**zntR (HTH-type transcriptional regulator ZntR) in Escherichia coli [P0ACS5]**

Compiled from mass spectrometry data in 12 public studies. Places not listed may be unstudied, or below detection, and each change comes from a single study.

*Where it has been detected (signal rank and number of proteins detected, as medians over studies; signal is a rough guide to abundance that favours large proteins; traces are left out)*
cultured cells  no. 1400 of 2400 (6 studies, 1200 to 1700)
biofilm  no. 1700 of 2400 (1 study)

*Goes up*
Escherichia coli BW25113 cultures; CP4-57 prophage deletion vs wild type, mid-log in LB: 6.2-fold (n=3)
Escherichia coli BW25113 cultures; ssrA deletion vs wild type, mid-log in LB: 6.8-fold (n=3)
Escherichia coli BW25113 cultures carrying the pMW118 vector; CP4-57 prophage deletion vs wild type, both with pMW118 vector: 9.3-fold (n=3)
Escherichia coli BW25113 cultures carrying the pMW118 vector; ssrA deletion vs wild type, both with pMW118 vector: 11-fold (n=3)
Escherichia coli ATCC 25922 grown to early stationary phase in Mueller-Hinton broth; nitroxoline-resistant mutant M1 vs wild type: 2.2-fold (n=4)
Escherichia coli K-12 MG1655 cultures; lon E240K suppressor vs rnpA49 parent, both at 40 C: 1.7-fold (n=2)
Escherichia coli K-12 MG1655 cultures; 5x rnpA49 amplification vs rnpA49 parent, both at 40 C: 2.4-fold (n=2)

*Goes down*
Escherichia coli W3110 Δrha cells carrying a rhamnose-inducible expression vector, grown in LB; periplasmic hGH production (Hbp signal peptide) vs empty vector: quantified only in empty vector (n=3)
Escherichia coli W3110 Δrha cells carrying a rhamnose-inducible expression vector, grown in LB; periplasmic hGH production (OmpA signal peptide) vs empty vector: quantified only in empty vector (n=3)
Escherichia coli W3110 Δrha cells carrying a rhamnose-inducible expression vector, grown in LB; periplasmic hGH production (PhoA signal peptide) vs empty vector: quantified only in empty vector (n=3)

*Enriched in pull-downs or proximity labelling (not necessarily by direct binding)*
soluble lysate of Escherichia coli on Ni-NTA columns; Resc4 pull-down vs column without bait: 11-fold (n=2)